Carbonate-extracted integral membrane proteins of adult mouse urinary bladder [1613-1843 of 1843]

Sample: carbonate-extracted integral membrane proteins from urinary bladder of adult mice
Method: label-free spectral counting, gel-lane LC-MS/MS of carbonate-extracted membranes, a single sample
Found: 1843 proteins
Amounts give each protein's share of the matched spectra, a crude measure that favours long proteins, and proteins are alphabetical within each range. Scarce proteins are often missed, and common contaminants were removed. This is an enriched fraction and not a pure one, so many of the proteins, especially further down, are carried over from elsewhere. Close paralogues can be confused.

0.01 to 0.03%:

| symbol | usual location |
| --- | --- |
| Abcc9 | membrane |
| Acad8 | mitochondrion |
| Acot7 | cytoplasm and cytosol |
| Adcy5 | cell membrane and cell projection |
| Aldh7a1 | cytoplasm and cytosol |
| Amt | mitochondrion |
| Ankle2 | endoplasmic reticulum |
| Ap3b1 | cytoplasmic vesicle and clathrin-coated vesicle membrane |
| Armc1 | cytoplasm and mitochondrion |
| Atp1b2 | cell membrane |
| Atp6v0a2 | cell membrane and endosome membrane |
| Atp6v0c | cytoplasmic vesicle and clathrin-coated vesicle membrane |
| Atp9a | early endosome membrane and recycling endosome membrane |
| B2m | secreted |
| Basp1 | cell membrane and cell projection |
| Bcl2 | mitochondrion and nucleus |
| Bnip1 | endoplasmic reticulum and mitochondrion |
| Bnip3l | nucleus and endoplasmic reticulum |
| Bri3bp | mitochondrion |
| C1galt1c1 | membrane |
| C4b | secreted and cell surface |
| Camlg | endoplasmic reticulum |
| Cbr4 | mitochondrion |
| Ceacam1 | cell membrane and lateral cell membrane |
| Ces1c | endoplasmic reticulum |
| Cfh | secreted |
| Chdh | mitochondrion |
| Chmp4b | cytoplasm and cytosol |
| Cisd3 | mitochondrion |
| Clcn7 | lysosome |
| Clpx | mitochondrion |
| Cnn2 |  |
| Coa3 | mitochondrion |
| Coq6 | mitochondrion and Golgi |
| Coq8a | mitochondrion |
| Coq8b | mitochondrion and cytoplasm |
| Cox15 | mitochondrion |
| Cox7c | mitochondrion |
| Crip1 |  |
| Csrp2 | nucleus |
| Ctse | endosome |
| Cux1 | Golgi |
| Cystm1 | membrane |
| D17h6s53e |  |
| Dhrs3 | membrane |
| Diaph1 | cell membrane and cell projection |
| Dnajc3 | endoplasmic reticulum |
| Dnpep | cytoplasm |
| Dock8 | cytoplasm and cell membrane |
| Dpy19l1 | endoplasmic reticulum |
| Dsg2 | cell membrane and cell junction |
| Dusp3 | nucleus and cytoplasm |
| Efnb1 | cell membrane and membrane raft |
| Ehhadh | peroxisome |
| Eif3c | cytoplasm |
| Eif3i | cytoplasm |
| Eif3m | cytoplasm |
| Eif4a2 |  |
| Eif5a | cytoplasm and nucleus |
| Emc3 | endoplasmic reticulum |
| Emc4 | endoplasmic reticulum |
| Emp2 | Golgi and cell membrane |
| Entpd3 | cell membrane |
| Epb41l1 | cytoplasm and cytoskeleton |
| Erg28 | endoplasmic reticulum |
| Ergic2 | endoplasmic reticulum and Golgi |
| Exog | mitochondrion |
| Fbxl20 | cytoplasm |
| Fdft1 | endoplasmic reticulum |
| Flii | nucleus and cytoplasm |
| Fzd2 | membrane and cell membrane |
| Galnt4 | Golgi |
| Gcdh | mitochondrion |
| Gde1 | cell membrane and cytoplasmic vesicle membrane |
| Gldc | mitochondrion |
| Golga7 | Golgi |
| Gpat3 | endoplasmic reticulum |
| Gpd1l | cytoplasm |
| Gulp1 | cytoplasm |
| H2-Eb1 | membrane |
| Hars1 | cytoplasm |
| Hbbt1 |  |
| Hccs | mitochondrion and membrane |
| Higd2a | mitochondrion |
| Hint2 | mitochondrion |
| Hnrnpl | nucleus and nucleoplasm |
| Hsd17b8 | mitochondrion |
| Icam2 | membrane and cell projection |
| Impa1 | cytoplasm |
| Isoc1 |  |
| Itfg1 | secreted and membrane |
| Jagn1 | endoplasmic reticulum |
| Kdelr1 | Golgi and cytoplasmic vesicle |
| Kpna4 | cytoplasm and nucleus |
| Lamtor3 | late endosome membrane |
| Lgals9 | cytoplasm and nucleus |
| Lman2l | endoplasmic reticulum and Golgi |
| Lpcat2 | endoplasmic reticulum and Golgi |
| Lrrc57 | membrane |
| Mal2 | cell membrane and apical cell membrane |
| Man1b1 | endoplasmic reticulum |
| Map3k20 | cytoplasm and nucleus |
| Mark2 | cell membrane and lateral cell membrane |
| Mblac2 | endoplasmic reticulum and cell membrane |
| Mfap4 | secreted and extracellular space |
| Mfap5 | secreted and extracellular space |
| Mgat1 | Golgi and cytoplasm |
| Mief1 | mitochondrion |
| Mlycd | cytoplasm and mitochondrion |
| Mpdu1 | membrane |
| Mpp1 | cell membrane and cell projection |
| Mrpl28 | mitochondrion |
| Mrpl4 | mitochondrion |
| Mrps22 | mitochondrion |
| Mrps5 | mitochondrion |
| Msmo1 | endoplasmic reticulum |
| Mtatp8 | mitochondrion |
| Mtfr1l | mitochondrion |
| Mxra8 | cell membrane and cell junction |
| Naga | lysosome |
| Napa | cell membrane |
| Ndufa3 | mitochondrion |
| Ndufaf3 | nucleus and mitochondrion |
| Ndufaf4 | mitochondrion and membrane |
| Ndufb1 | mitochondrion |
| Nucb2 | cytoplasm and perikaryon |
| Numa1 | nucleus and nucleoplasm |
| Oplah | cytoplasm and cytosol |
| Ostc | endoplasmic reticulum and membrane |
| Otub1 | cytoplasm |
| Oxa1l | mitochondrion |
| Pa2g4 | cytoplasm and nucleus |
| Pafah1b1 | cytoplasm and cytoskeleton |
| Pam16 | mitochondrion |
| Paqr5 | cell membrane |
| Pdgfra | cell membrane and cell projection |
| Pdk1 | mitochondrion |
| Pgam5 | mitochondrion |
| Pgls | cytoplasm |
| Pi4ka | cytoplasm and cell membrane |
| Pigu | endoplasmic reticulum |
| Pip4p2 | late endosome membrane and lysosome |
| Pisd | mitochondrion and cytoplasm |
| Pitpna | cytoplasm and nucleus |
| Pitpnb | Golgi and endoplasmic reticulum |
| Pkp2 | nucleus and cell junction |
| Plet1 | apical cell membrane |
| Plscr4 | cell membrane and nucleus |
| Ppp1r12b | cytoplasm and cytoskeleton |
| Prep | cytoplasm |
| Prkag2 |  |
| Psma2 | cytoplasm and nucleus |
| Psma5 | cytoplasm and nucleus |
| Psmb6 | cytoplasm and nucleus |
| Psmc6 | cytoplasm and nucleus |
| Psmd13 |  |
| Psme2 |  |
| Ptcd3 | mitochondrion |
| Ptpmt1 | mitochondrion |
| Ptprc | cell membrane and membrane raft |
| Ptprd | membrane |
| Rab13 | cell membrane and cytoplasmic vesicle membrane |
| Rab3a | cytoplasm and cytosol |
| Rap1a | cell membrane and cell junction |
| Rbpms | nucleus and cytoplasm |
| Retreg2 | endoplasmic reticulum |
| Retreg3 | endoplasmic reticulum |
| Rexo2 | mitochondrion and cytoplasm |
| Rftn1 | cell membrane and cytoplasm |
| Rhbdd1 | endoplasmic reticulum and mitochondrion |
| Rhob | late endosome membrane and cell membrane |
| Rpl31 | cytoplasm |
| Rps10 | cytoplasm and nucleus |
| Rps25 | cytoplasm |
| Rps7 | cytoplasm and cytoskeleton |
| S100a14 | cytoplasm |
| Sars1 | cytoplasm and nucleus |
| Sdr42e1 | membrane |
| Septin5 | cytoplasm and cytoskeleton |
| Sfxn2 | mitochondrion |
| Sgpp1 | endoplasmic reticulum and cell membrane |
| Slc12a5 | cell membrane and cell projection |
| Slc25a16 | mitochondrion |
| Slc25a32 | mitochondrion |
| Slc30a7 | Golgi and cytoplasmic vesicle |
| Slc35b2 | Golgi |
| Slc35f6 | mitochondrion and lysosome |
| Slc37a4 |  |
| Slc43a3 | basolateral cell membrane |
| Soat1 | endoplasmic reticulum |
| Sppl2a | late endosome membrane and lysosome |
| Spr | cytoplasm |
| Spryd7 |  |
| Srd5a3 | endoplasmic reticulum |
| Stat3 | cytoplasm and nucleus |
| Stk24 | cytoplasm and nucleus |
| Stx11 | membrane and Golgi |
| Stx17 | endoplasmic reticulum and smooth endoplasmic reticulum membrane |
| Stxbp1 | cytoplasm and cytosol |
| Syn2 | synapse |
| Syne1 | nucleus and cytoplasm |
| Tagln2 |  |
| Tars2 | mitochondrion |
| Timm29 | mitochondrion |
| Timm9 | mitochondrion |
| Tmbim6 | endoplasmic reticulum |
| Tmco1 | endoplasmic reticulum and Golgi |
| Tmem165 | Golgi |
| Tmem175 | endosome membrane and lysosome |
| Tmem201 | nucleus |
| Tmem87a | cell membrane and Golgi |
| Tmppe |  |
| Tmx4 | nucleus and endoplasmic reticulum |
| Tnxb |  |
| Tor3a | cytoplasm and endoplasmic reticulum |
| Tpcn1 | lysosome and endosome membrane |
| Trim28 | nucleus |
| Trim29 | cytoplasm and lysosome |
| Tspan15 | cell membrane and late endosome membrane |
| Ubxn4 | endoplasmic reticulum and nucleus |
| Unc45a | cytoplasm and perinuclear region |
| Uqcc1 | mitochondrion and cytoplasmic vesicle |
| Uqcr10 | mitochondrion |
| Vamp7 | cytoplasmic vesicle and secretory vesicle membrane |
| Vkorc1 | endoplasmic reticulum |
| Vnn1 | cell membrane |
| Vps29 | cytoplasm and membrane |
| Vwa1 | secreted and extracellular space |
| Xdh | cytoplasm and peroxisome |
| Yif1a | endoplasmic reticulum and Golgi |
| Yipf3 | cell membrane and Golgi |